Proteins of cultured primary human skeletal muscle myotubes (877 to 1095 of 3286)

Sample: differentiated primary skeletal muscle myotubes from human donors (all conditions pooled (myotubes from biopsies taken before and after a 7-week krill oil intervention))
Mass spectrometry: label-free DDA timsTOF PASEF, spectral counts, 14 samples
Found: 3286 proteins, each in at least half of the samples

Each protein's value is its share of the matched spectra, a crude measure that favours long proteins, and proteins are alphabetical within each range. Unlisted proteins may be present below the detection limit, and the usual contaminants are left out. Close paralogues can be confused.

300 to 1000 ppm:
ANXA7 Annexin A7
APEX1 DNA repair nuclease/redox regulator APEX1
ARFGEF2 Brefeldin A-inhibited guanine nucleotide-exchange protein 2
ARHGDIA Rho GDP-dissociation inhibitor 1
ARPC4 Actin-related protein 2/3 complex subunit 4
ASL Argininosuccinate lyase
ASMTL Probable bifunctional dTTP/UTP pyrophosphatase/methyltransferase protein
ATP6V0A1 V-type proton ATPase 116 kDa subunit a 1
ATP6V0D1 V-type proton ATPase subunit d 1
ATP6V1C1 V-type proton ATPase subunit C 1
BUB3 Mitotic checkpoint protein BUB3
C1QBP Complement component 1 Q subcomponent-binding protein, mitochondrial
CCDC22 Coiled-coil domain-containing protein 22
CD44 CD44 antigen
CD81 CD81 antigen
CDC37 Hsp90 co-chaperone Cdc37
CDKN2A Cyclin-dependent kinase inhibitor 2A
CHCHD3 MICOS complex subunit MIC19
COPE Coatomer subunit epsilon
COPS6 COP9 signalosome complex subunit 6
CPT2 Carnitine O-palmitoyltransferase 2, mitochondrial
CTSL Procathepsin L
CUL5 Cullin-5
DBI Acyl-CoA-binding protein
DDAH2 Putative hydrolase DDAH2
DDX5 Probable ATP-dependent RNA helicase DDX5
DNAJB11 DnaJ homolog subfamily B member 11
DOCK7 Dedicator of cytokinesis protein 7
DUSP3 Dual specificity protein phosphatase 3
EIF2A Eukaryotic translation initiation factor 2A
EIF4A3 Eukaryotic initiation factor 4A-III
ELOC Elongin-C
ENAH Protein enabled homolog
FIS1 Mitochondrial fission 1 protein
FNDC3B Fibronectin type III domain-containing protein 3B
FXR1 RNA-binding protein FXR1
G3BP1 Ras GTPase-activating protein-binding protein 1
GLO1 Lactoylglutathione lyase
GMPS GMP synthase [glutamine-hydrolyzing]
GNPNAT1 Glucosamine 6-phosphate N-acetyltransferase
GOLGA3 Golgin subfamily A member 3
GRN Progranulin
GSPT1 Eukaryotic peptide chain release factor GTP-binding subunit ERF3A
GYS1 Glycogen [starch] synthase, muscle
HADH Hydroxyacyl-coenzyme A dehydrogenase, mitochondrial
HIBCH 3-hydroxyisobutyryl-CoA hydrolase, mitochondrial
HM13 Signal peptide peptidase
HSPE1 10 kDa heat shock protein, mitochondrial
ITGB5 Integrin beta-5
KCTD12 BTB/POZ domain-containing protein KCTD12
KPNA4 Importin subunit alpha-3
LGALS1 Galectin-1
MAN2B1 Lysosomal alpha-mannosidase
MANF Mesencephalic astrocyte-derived neurotrophic factor
MYBBP1A Myb-binding protein 1A
MYO9B Unconventional myosin-IXb
NDUFV1 NADH dehydrogenase [ubiquinone] flavoprotein 1, mitochondrial
OCIAD1 OCIA domain-containing protein 1
PCMT1 Protein-L-isoaspartate(D-aspartate) O-methyltransferase
PDGFRB Platelet-derived growth factor receptor beta
PDIA5 Protein disulfide-isomerase A5
PDPR Pyruvate dehydrogenase phosphatase regulatory subunit, mitochondrial
PI4KA Phosphatidylinositol 4-kinase alpha
PIGS GPI-anchor transamidase component PIGS
PLPP3 Phospholipid phosphatase 3
PRCP Lysosomal Pro-X carboxypeptidase
PRDX3 Thioredoxin-dependent peroxide reductase, mitochondrial
PSMA1 Proteasome subunit alpha type-1
PSMA4 Proteasome subunit alpha type-4
PSMA5 Proteasome subunit alpha type-5
PSMD14 26S proteasome non-ATPase regulatory subunit 14
PTPN23 Tyrosine-protein phosphatase non-receptor type 23
PXDN Peroxidasin homolog
PYCR1 Pyrroline-5-carboxylate reductase 1, mitochondrial
RAC1 Ras-related C3 botulinum toxin substrate 1
RHOG Rho-related GTP-binding protein RhoG
RPL13 Large ribosomal subunit protein eL13
RPL17 Large ribosomal subunit protein uL22
RPS27A Ubiquitin-ribosomal protein eS31 fusion protein
SEC16A Protein transport protein Sec16A
SEC24A Protein transport protein Sec24A
SLC25A1 Tricarboxylate transport protein, mitochondrial
SLC25A20 Mitochondrial carnitine/acylcarnitine carrier protein
SLC25A22 Mitochondrial glutamate carrier 1
SOD1 Superoxide dismutase [Cu-Zn]
SPARC SPARC
SPART Spartin
SQSTM1 Sequestosome-1
SSR4 Translocon-associated protein subunit delta
STXBP1 Syntaxin-binding protein 1
SURF4 Surfeit locus protein 4
SUSD2 Sushi domain-containing protein 2
TMX3 Protein disulfide-isomerase TMX3
TOR1AIP1 Torsin-1A-interacting protein 1
TPT1 Translationally-controlled tumor protein
TSNAX Translin-associated protein X
TUBA1C Tubulin alpha-1C chain
TXNDC5 Thioredoxin domain-containing protein 5
UBA3 NEDD8-activating enzyme E1 catalytic subunit
UBQLN2 Ubiquilin-2
XPO7 Exportin-7
ZW10 Centromere/kinetochore protein zw10 homolog

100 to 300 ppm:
A0A0B4J2D5
ABCE1 ATP-binding cassette sub-family E member 1
ACAD9 Complex I assembly factor ACAD9, mitochondrial
ACAT2 Acetyl-CoA acetyltransferase, cytosolic
ACBD3 Golgi resident protein GCP60
ACSF2 Medium-chain acyl-CoA ligase ACSF2, mitochondrial
ADAR Double-stranded RNA-specific adenosine deaminase
ADSS2 Adenylosuccinate synthetase isozyme 2
ALPL Alkaline phosphatase, tissue-nonspecific isozyme
AP1G1 AP-1 complex subunit gamma-1
API5 Apoptosis inhibitor 5
ARFGAP3 ADP-ribosylation factor GTPase-activating protein 3
ARFIP1 Arfaptin-1
ARPC5 Actin-related protein 2/3 complex subunit 5
ARSA Arylsulfatase A
BPNT1 3'(2'),5'-bisphosphate nucleotidase 1
BZW1 eIF5-mimic protein 2
CACYBP Calcyclin-binding protein
CAPG Macrophage-capping protein
CBX3 Chromobox protein homolog 3
CMAS N-acylneuraminate cytidylyltransferase
COPS7A COP9 signalosome complex subunit 7a
CORO1B Coronin-1B
CPNE3 Copine-3
CRTAP Cartilage-associated protein
CTSA Lysosomal protective protein
CUL2 Cullin-2
DBNL Drebrin-like protein
DDAH1 N(G),N(G)-dimethylarginine dimethylaminohydrolase 1
DHRS7 Dehydrogenase/reductase SDR family member 7
DPM1 Dolichol-phosphate mannosyltransferase subunit 1
DYNLL1 Dynein light chain 1, cytoplasmic
ENG Endoglin
EPN1 Epsin-1
ERP29 Endoplasmic reticulum resident protein 29
EXOC6B Exocyst complex component 6B
FBLN2 Fibulin-2
FECH Ferrochelatase, mitochondrial
FKBP2 Peptidyl-prolyl cis-trans isomerase FKBP2
FUBP3 Far upstream element-binding protein 3
GALNT2 Polypeptide N-acetylgalactosaminyltransferase 2
GGH Gamma-glutamyl hydrolase
GSTM3 Glutathione S-transferase Mu 3
GSTO1 Glutathione S-transferase omega-1
H1-2 Histone H1.2
HBS1L HBS1-like protein
HMGB1 High mobility group protein B1
HNRNPD Heterogeneous nuclear ribonucleoprotein D0
HNRNPDL Heterogeneous nuclear ribonucleoprotein D-like
IDH3G Isocitrate dehydrogenase [NAD] subunit gamma, mitochondrial
IMPDH2 Inosine-5'-monophosphate dehydrogenase 2
ISOC2 Isochorismatase domain-containing protein 2
LMCD1 LIM and cysteine-rich domains protein 1
MGST1 Microsomal glutathione S-transferase 1
MLEC Malectin
MMS19 MMS19 nucleotide excision repair protein homolog
MTAP S-methyl-5'-thioadenosine phosphorylase
MTDH Protein LYRIC
MYADM Myeloid-associated differentiation marker
NACA Nascent polypeptide-associated complex subunit alpha, muscle-specific form
NAP1L4 Nucleosome assembly protein 1-like 4
NCKAP1 Nck-associated protein 1
NDUFS8 NADH dehydrogenase [ubiquinone] iron-sulfur protein 8, mitochondrial
NEK9 Serine/threonine-protein kinase Nek9
NPC2 NPC intracellular cholesterol transporter 2
NUCB1 Nucleobindin-1
NUP160 Nuclear pore complex protein Nup160
OSBPL8 Oxysterol-binding protein-related protein 8
OTUB1 Ubiquitin thioesterase OTUB1
PDHB Pyruvate dehydrogenase E1 component subunit beta, mitochondrial
PHB2 Prohibitin-2
PITPNB Phosphatidylinositol transfer protein beta isoform
PPP2R5D Serine/threonine-protein phosphatase 2A 56 kDa regulatory subunit delta isoform
PRKCA Protein kinase C alpha type
PUF60 Poly(U)-binding-splicing factor PUF60
RAB3GAP2 Rab3 GTPase-activating protein non-catalytic subunit
RFTN1 Raftlin
RHOA Transforming protein RhoA
RPL21 Large ribosomal subunit protein eL21
RPL24 Large ribosomal subunit protein eL24
RPL27A Large ribosomal subunit protein uL15
RPS11 Small ribosomal subunit protein uS17
RPS16 Small ribosomal subunit protein uS9
RTN3 Reticulon-3
SACM1L Phosphatidylinositol-3-phosphatase SAC1
SART3 Spliceosome associated factor 3, U4/U6 recycling protein
SCAMP3 Secretory carrier-associated membrane protein 3
SDHB Succinate dehydrogenase [ubiquinone] iron-sulfur subunit, mitochondrial
SERPINB1 Leukocyte elastase inhibitor
SERPINB6 Serpin B6
SH3BGRL Adapter SH3BGRL
SLC25A13 Electrogenic aspartate/glutamate antiporter SLC25A13, mitochondrial
SLC3A2 Amino acid transporter heavy chain SLC3A2
SLFN5 Schlafen family member 5
SRP54 Signal recognition particle subunit SRP54
SRRM2 Serine/arginine repetitive matrix protein 2
STAT2 Signal transducer and activator of transcription 2
STRN Striatin
SUPT16H FACT complex subunit SPT16
TBC1D15 TBC1 domain family member 15
TIMM44 Mitochondrial import inner membrane translocase subunit TIM44
TIMP1 Metalloproteinase inhibitor 1
TJP1 Tight junction protein 1
TMTC3 Protein O-mannosyl-transferase TMTC3
TPM3 Tropomyosin alpha-3 chain
TRAP1 Heat shock protein 75 kDa, mitochondrial
TRIP10 Cdc42-interacting protein 4
UACA Uveal autoantigen with coiled-coil domains and ankyrin repeats
UBE2K Ubiquitin-conjugating enzyme E2 K
UQCRFS1 Cytochrome b-c1 complex subunit Rieske, mitochondrial
VAMP3 Vesicle-associated membrane protein 3
VAPA Vesicle-associated membrane protein-associated protein A
VPS35L VPS35 endosomal protein-sorting factor-like
WDFY1 WD repeat and FYVE domain-containing protein 1
YWHAG 14-3-3 protein gamma
YWHAH 14-3-3 protein eta
ZFR Zinc finger RNA-binding protein